== Tb927.11.2610 hypothetical protein, conserved in Trypanosoma brucei ==

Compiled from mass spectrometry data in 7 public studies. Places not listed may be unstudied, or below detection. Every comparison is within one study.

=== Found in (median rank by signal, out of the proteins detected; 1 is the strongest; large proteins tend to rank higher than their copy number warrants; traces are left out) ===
* bloodstream form | #47 of 3900 (1 study)
* cultured cells | #88 of 3700 (4 studies, 78 to 110)

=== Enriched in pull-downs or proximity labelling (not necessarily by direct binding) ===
* eYFP-MVP1 pull-down vs untagged parental control, Triton X-100 low salt, in anti-GFP pull-downs from procyclic-form Trypanosoma brucei brucei cells: 2.1× (n=3)
* TbVPS23 pull-down vs untagged control pull-down, in anti-GFP pull-downs from cryomilled Trypanosoma brucei cells: 2.2× (n=2)